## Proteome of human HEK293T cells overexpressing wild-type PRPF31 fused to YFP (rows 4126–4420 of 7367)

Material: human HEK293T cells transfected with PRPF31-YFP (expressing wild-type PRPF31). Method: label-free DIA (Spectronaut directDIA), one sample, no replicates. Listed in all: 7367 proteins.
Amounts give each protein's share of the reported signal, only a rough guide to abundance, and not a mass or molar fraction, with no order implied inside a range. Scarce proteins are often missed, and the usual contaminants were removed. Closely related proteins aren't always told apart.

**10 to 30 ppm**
* AP2-associated protein kinase 1 (AAK1)
* ATP-dependent translocase ABCB1 (ABCB1)
* Multidrug resistance-associated protein 1 (ABCC1)
* Alpha/beta hydrolase domain-containing protein 17B (ABHD17B)
* Lysosomal acid phosphatase (ACP2)
* Disintegrin and metalloproteinase domain-containing protein 9 (ADAM9)
* Arf-GAP with GTPase, ANK repeat and PH domain-containing protein 3 (AGAP3)
* 1-acyl-sn-glycerol-3-phosphate acyltransferase epsilon (AGPAT5)
* Alpha-1,3/1,6-mannosyltransferase ALG2 (ALG2)
* Nuclear protein AMMECR1 (AMMECR1)
* Angiomotin (AMOT)
* Anaphase-promoting complex subunit 10 (ANAPC10)
* Serine/threonine-protein phosphatase 6 regulatory ankyrin repeat subunit C (ANKRD52)
* Annexin A3 (ANXA3)
* MICOS complex subunit MIC27 (APOOL)
* Rho GTPase-activating protein 8 (ARHGAP8)
* Rho guanine nucleotide exchange factor 10 (ARHGEF10)
* AT-rich interactive domain-containing protein 3B (ARID3B)
* ADP-ribosylation factor-like protein 6 (ARL6)
* Activating transcription factor 7-interacting protein 1 (ATF7IP)
* Autophagy-related protein 2 homolog B (ATG2B)
* Ubiquitin-like-conjugating enzyme ATG3 (ATG3)
* Ataxin-3 (ATXN3)
* Galactosylgalactosylxylosylprotein 3-beta-glucuronosyltransferase 3 (B3GAT3)
* BAG family molecular chaperone regulator 4 (BAG4)
* BAR/IMD domain-containing adapter protein 2 (BAIAP2)
* Apoptosis regulator BAX (BAX)
* Branched-chain alpha-ketoacid dehydrogenase kinase (BCKDK)
* Bisphosphoglycerate mutase (BPGM)
* Peregrin (BRPF1)
* Uncharacterized protein C11orf98 (C11orf98)
* Calmodulin-regulated spectrin-associated protein 3 (CAMSAP3)
* E3 ubiquitin-protein ligase CBL (CBL)
* Chromobox protein homolog 2 (CBX2)
* Coiled-coil domain-containing protein 117 (CCDC117)
* Cyclin-A2 (CCNA2)
* Complement decay-accelerating factor (CD55)
* Cell division cycle-associated protein 2 (CDCA2)
* Cyclin-dependent kinase 16 (CDK16)
* Mitochondrial tRNA methylthiotransferase CDK5RAP1 (CDK5RAP1)
* Centromere-associated protein E (CENPE)
* Centromere protein F (CENPF)
* Centromere protein H (CENPH)
* Centrosomal protein of 85 kDa (CEP85)
* Centrosomal protein of 97 kDa (CEP97)
* Centrin-2 (CETN2)
* Citron Rho-interacting kinase (CIT)
* CCR4-NOT transcription complex subunit 4 (CNOT4)
* CCR4-NOT transcription complex subunit 6-like (CNOT6L)
* Conserved oligomeric Golgi complex subunit 2 (COG2)
* Coordinator of PRMT5 and differentiation stimulator (COPRS)
* Ubiquinone biosynthesis protein COQ9, mitochondrial (COQ9)
* Cytoplasmic polyadenylation element-binding protein 2 (CPEB2/CPEB3)
* Cytochrome b5 reductase 4 (CYB5R4)
* Cytochrome P450 20A1 (CYP20A1)
* DDB1- and CUL4-associated factor 11 (DCAF11)
* mRNA-decapping enzyme 1B (DCP1B)
* Protein DDI1 homolog 1 (DDI1)
* DDRGK domain-containing protein 1 (DDRGK1)
* DENN domain-containing protein 10 (DENND10)
* DENN domain-containing protein 4C (DENND4C)
* Derlin-1 (DERL1)
* Desumoylating isopeptidase 1 (DESI1)
* Distal membrane-arm assembly complex protein 1 (DMAC1)
* ATP synthase subunit s, mitochondrial (DMAC2L)
* Dynein axonemal heavy chain 7 (DNAH7)
* DnaJ homolog subfamily C member 1 (DNAJC1)
* DnaJ homolog subfamily C member 17 (DNAJC17)
* Aspartyl aminopeptidase (DNPEP)
* Dolichyldiphosphatase 1 (DOLPP1)
* Dolichol-phosphate mannosyltransferase subunit 3 (DPM3)
* Dystonin (DST)
* Dysbindin (DTNBP1)
* Elongator complex protein 6 (ELP6)
* DNA repair endonuclease XPF (ERCC4)
* Epithelial splicing regulatory protein 2 (ESRP2)
* Protein FAM118B (FAM118B)
* Protein FAM133B (FAM133B/FAM133A)
* Protein FAM32A (FAM32A)
* F-box/LRR-repeat protein 12 (FBXL12)
* F-box/LRR-repeat protein 18 (FBXL18)
* F-box only protein 21 (FBXO21)
* F-box only protein 4 (FBXO4)
* Four and a half LIM domains protein 2 (FHL2)
* Peptidyl-prolyl cis-trans isomerase FKBP9 (FKBP9)
* FLYWCH family member 2 (FLYWCH2)
* Formin-binding protein 1-like (FNBP1L)
* Forkhead box protein K2 (FOXK2)
* Protein furry homolog-like (FRYL)
* tRNA (cytidine(32)/guanosine(34)-2'-O)-methyltransferase (FTSJ1)
* Guanidinoacetate N-methyltransferase (GAMT)
* GRIP and coiled-coil domain-containing protein 2 (GCC2)
* GTP cyclohydrolase 1 feedback regulatory protein (GCHFR)
* Glutathione hydrolase 7 (GGT7)
* Glutaredoxin-1 (GLRX)
* Guanine nucleotide-binding protein G(i) subunit alpha-1 (GNAI1)
* Golgin subfamily A member 5 (GOLGA5)
* GPALPP motifs-containing protein 1 (GPALPP1)
* G patch domain-containing protein 8 (GPATCH8)
* Protein GPR107 (GPR107)
* Alanine aminotransferase 2 (GPT2)
* Probable glutathione peroxidase 8 (GPX8)
* Glutamate receptor-interacting protein 1 (GRIP1)
* Haloacid dehalogenase-like hydrolase domain-containing protein 3 (HDHD3)
* HEAT repeat-containing protein 5B (HEATR5B)
* High mobility group protein HMGI-C (HMGA2)
* Heme oxygenase 1 (HMOX1)
* Protein Hook homolog 1 (HOOK1)
* Homeobox protein Hox-B9 (HOXB9)
* Inhibitor of nuclear factor kappa-B kinase subunit beta (IKBKB)
* NF-kappa-B essential modulator (IKBKG)
* Insulin receptor (INSR)
* Integrator complex subunit 5 (INTS5)
* Integrator complex subunit 6 (INTS6)
* IQ calmodulin-binding motif-containing protein 1 (IQCB1)
* Interleukin-1 receptor-associated kinase 3 (IRAK3)
* Inositol 1,4,5-trisphosphate-gated calcium channel ITPR2 (ITPR2)
* Influenza virus NS1A-binding protein (IVNS1ABP)
* BTB/POZ domain-containing protein KCTD9 (KCTD9)
* Kelch-like ECH-associated protein 1 (KEAP1)
* KH homology domain-containing protein 4 (KHDC4)
* Ketohexokinase (KHK)
* Kinesin-like protein KIF15 (KIF15)
* Outer kinetochore KNL1 complex subunit KNL1 (KNL1)
* Serine beta-lactamase-like protein LACTB, mitochondrial (LACTB)
* Leukocyte receptor cluster member 1 (LENG1)
* Leukocyte receptor cluster member 8 (LENG8)
* Galectin-3 (LGALS3)
* Galectin-related protein (LGALSL)
* Leucine-rich repeat and calponin homology domain-containing protein 2 (LRCH2)
* MAU2 chromatid cohesion factor homolog (MAU2)
* Acyl-coenzyme A thioesterase MBLAC2 (MBLAC2)
* Mediator of RNA polymerase II transcription subunit 29 (MED29)
* Ribosome assembly protein METTL17, mitochondrial (METTL17)
* Alpha-1,6-mannosyl-glycoprotein 2-beta-N-acetylglucosaminyltransferase (MGAT2)
* Melanoma inhibitory activity protein 2 (MIA2)
* Calcium uptake protein 1, mitochondrial (MICU1)
* Mesoderm induction early response protein 1 (MIER1)
* E3 ubiquitin-protein ligase makorin-2 (MKRN2)
* Protein MMS22-like (MMS22L)
* CDK-activating kinase assembly factor MAT1 (MNAT1)
* Myosin phosphatase Rho-interacting protein (MPRIP)
* Large ribosomal subunit protein uL16m (MRPL16)
* Large ribosomal subunit protein bL35m (MRPL35)
* Large ribosomal subunit protein mL42 (MRPL42)
* Small ribosomal subunit protein bS18m (MRPS18C)
* Magnesium transporter MRS2 homolog, mitochondrial (MRS2)
* NADH-ubiquinone oxidoreductase chain 5 (MT-ND5)
* Metal-response element-binding transcription factor 2 (MTF2)
* Translation initiation factor IF-2, mitochondrial (MTIF2)
* Phosphatidylinositol-3,5-bisphosphate 3-phosphatase MTMR6 (MTMR6)
* Mevalonate kinase (MVK)
* Unconventional myosin-Ie (MYO1E)
* Unconventional myosin-Va (MYO5A)
* N-alpha-acetyltransferase 30 (NAA30)
* H/ACA ribonucleoprotein complex non-core subunit NAF1 (NAF1)
* N-acylneuraminate-9-phosphatase (NANP)
* Nicotinate phosphoribosyltransferase (NAPRT)
* NBAS subunit of NRZ tethering complex (NBAS)
* Nuclear receptor corepressor 2 (NCOR2)
* Nuclear factor NF-kappa-B p100 subunit (NFKB2)
* NF-kappa-B inhibitor beta (NFKBIB)
* NF-kappa-B inhibitor-interacting Ras-like protein 2 (NKIRAS2)
* Neurogenic locus notch homolog protein 2 (NOTCH2)
* COUP transcription factor 2 (NR2F2)
* Nurim (NRM)
* Nuclear speckle splicing regulatory protein 1 (NSRP1)
* 5'(3')-deoxyribonucleotidase, cytosolic type (NT5C)
* NEDD8 ultimate buster 1 (NUB1)
* Nucleoporin NUP42 (NUP42)
* Obscurin-like protein 1 (OBSL1)
* OTU domain-containing protein 4 (OTUD4)
* Prolyl 4-hydroxylase subunit alpha-2 (P4HA2)
* Protein kinase C and casein kinase substrate in neurons protein 3 (PACSIN3)
* Palladin (PALLD)
* Poly [ADP-ribose] polymerase 2 (PARP2)
* Alpha-parvin (PARVA)
* Protein disulfide-isomerase A5 (PDIA5)
* 3-phosphoinositide-dependent protein kinase 1 (PDPK1)
* Phosphorylase b kinase regulatory subunit alpha, liver isoform (PHKA2)
* Phosphatidylinositol 4-kinase beta (PI4KB)
* Phosphatidylinositol 3-kinase catalytic subunit type 3 (PIK3C3)
* PIN2/TERF1-interacting telomerase inhibitor 1 (PINX1)
* Pirin (PIR)
* 1-phosphatidylinositol 4,5-bisphosphate phosphodiesterase beta-3 (PLCB3)
* DNA polymerase subunit gamma-1 (POLG)
* Protein O-linked-mannose beta-1,4-N-acetylglucosaminyltransferase 2 (POMGNT2)
* Phosphopantothenoylcysteine decarboxylase (PPCDC)
* Liprin-alpha-3 (PPFIA3)
* Periphilin-1 (PPHLN1)
* Serine/threonine-protein phosphatase 2A 55 kDa regulatory subunit B delta isoform (PPP2R2D)
* Serine/threonine-protein phosphatase 2A 56 kDa regulatory subunit alpha isoform (PPP2R5A)
* Protein kinase C beta type (PRKCB)
* Serine/threonine-protein kinase D1 (PRKD1)
* Pentatricopeptide repeat-containing protein 1, mitochondrial (PTCD1)
* Tyrosine-protein phosphatase non-receptor type 13 (PTPN13)
* tRNA pseudouridine(38/39) synthase (PUS3)
* Ras-related protein Rab-22A (RAB22A)
* Rab GTPase-activating protein 1-like (RABGAP1L)
* RPA-related protein RADX (RADX)
* Ran-binding protein 6 (RANBP6)
* Retinoblastoma-associated protein (RB1)
* Proto-oncogene c-Rel (REL)
* All-trans-retinol 13,14-reductase (RETSAT)
* RAD50-interacting protein 1 (RINT1)
* E3 ubiquitin-protein ligase RNF123 (RNF123)
* Regulatory-associated protein of mTOR (RPTOR)
* RNA polymerase I-specific transcription initiation factor RRN3 (RRN3)
* Lysine-specific demethylase 9 (RSBN1)
* NAD(P)H oxidoreductase RTN4IP1, mitochondrial (RTN4IP1)
* DNA-binding protein SATB1 (SATB1)
* Saccharopine dehydrogenase-like oxidoreductase (SCCPDH)
* Secernin-2 (SCRN2)
* Stromal cell-derived factor 2 (SDF2)
* Histone-lysine N-methyltransferase SETD2 (SETD2)
* Splicing factor 3B subunit 4 (SF3B4)
* Sideroflexin-2 (SFXN2)
* NAD-dependent protein deacetylase sirtuin-2 (SIRT2)
* Peroxisomal membrane protein PMP34 (SLC25A17)
* Mitochondrial 2-oxodicarboxylate carrier (SLC25A21)
* Acetyl-coenzyme A transporter 1 (SLC33A1)
* Zinc transporter ZIP10 (SLC39A10)
* Sodium-dependent multivitamin transporter (SLC5A6)
* Sarcolemmal membrane-associated protein (SLMAP)
* Acid sphingomyelinase-like phosphodiesterase 3b (SMPDL3B)
* Sorting nexin-15 (SNX15)
* Spastin (SPAST)
* Maspardin (SPG21)
* Spindlin-1 (SPIN1)
* Signal peptide peptidase-like 2A (SPPL2A)
* Squalene monooxygenase (SQLE)
* Signal transducer and activator of transcription 5A (STAT5A)
* Serine/threonine-protein kinase 38 (STK38)
* Serine/threonine-protein kinase 38-like (STK38L)
* Syntaxin-17 (STX17)
* Histone-lysine N-methyltransferase SUV39H2 (SUV39H2)
* Nesprin-2 (SYNE2)
* TAF6-like RNA polymerase II p300/CBP-associated factor-associated factor 65 kDa subunit 6L (TAF6L)
* F-box-like/WD repeat-containing protein TBL1XR1 (TBL1XR1)
* TATA box-binding protein-like 1 (TBPL1)
* tRNA (32-2'-O)-methyltransferase regulator THADA (THADA)
* Peroxynitrite isomerase THAP4 (THAP4)
* Thiamine-triphosphatase (THTPA)
* Transmembrane protein 201 (TMEM201)
* Transmembrane protein 223 (TMEM223)
* Membralin (TMEM259)
* Trimeric intracellular cation channel type B (TMEM38B)
* Transmembrane protein 65 (TMEM65)
* Transmembrane protein 94 (TMEM94)
* Trinucleotide repeat-containing gene 6B protein (TNRC6B)
* Target of Myb1 membrane trafficking protein (TOM1)
* TRAF-type zinc finger domain-containing protein 1 (TRAFD1)
* Trafficking protein particle complex subunit 1 (TRAPPC1)
* Trafficking protein particle complex subunit 12 (TRAPPC12)
* Trafficking protein particle complex subunit 9 (TRAPPC9)
* tRNA (guanine(10)-N(2))-methyltransferase TRMT11 (TRMT11)
* tRNA selenocysteine 1-associated protein 1 (TRNAU1AP)
* Short transient receptor potential channel 4 (TRPC4)
* Zinc finger transcription factor Trps1 (TRPS1)
* tRNA-splicing endonuclease subunit Sen34 (TSEN34)
* Tetraspanin-6 (TSPAN6)
* Tetratricopeptide repeat protein 5 (TTC5)
* Transcription termination factor 2 (TTF2)
* Golgi apparatus membrane protein TVP23 homolog B (TVP23B)
* Peroxisomal leader peptide-processing protease (TYSND1)
* Ubiquitin-associated domain-containing protein 2 (UBAC2)
* Ubiquitin-conjugating enzyme E2 J1 (UBE2J1)
* E3 ubiquitin-protein ligase UBR1 (UBR1)
* RING finger protein unkempt homolog (UNK)
* Vesicle transport protein USE1 (USE1)
* Upstream stimulatory factor 2 (USF2)
* Ubiquitin carboxyl-terminal hydrolase 28 (USP28)
* Guanine nucleotide exchange factor VAV2 (VAV2)
* Spermatogenesis-defective protein 39 homolog (VIPAS39)
* Vitamin K epoxide reductase complex subunit 1 (VKORC1)
* Vitamin K epoxide reductase complex subunit 1-like protein 1 (VKORC1L1)
* Intermembrane lipid transfer protein VPS13A (VPS13A)
* WASH complex subunit 3 (WASHC3)
* WD repeat and FYVE domain-containing protein 1 (WDFY1)
* WD repeat domain phosphoinositide-interacting protein 3 (WDR45B)
* Integrator complex assembly factor WDR73 (WDR73)
* WD repeat-containing protein 76 (WDR76)
* Exportin-6 (XPO6)
* DNA repair protein XRCC3 (XRCC3)
* Protein YIF1A (YIF1A)
* Protein YIPF3 (YIPF3)
* Ubiquitin thioesterase OTU1 (YOD1)
* YTH domain-containing family protein 1 (YTHDF1)
* Zinc finger protein 112 (ZNF112)
* E3 SUMO-protein ligase ZNF451 (ZNF451)
* Zinc finger protein 574 (ZNF574)
* Zinc finger HIT domain-containing protein 3 (ZNHIT3)
* Box C/D snoRNA protein 1 (ZNHIT6)
* Zinc finger SWIM domain-containing protein 8 (ZSWIM8)
* Zinc finger ZZ-type and EF-hand domain-containing protein 1 (ZZEF1)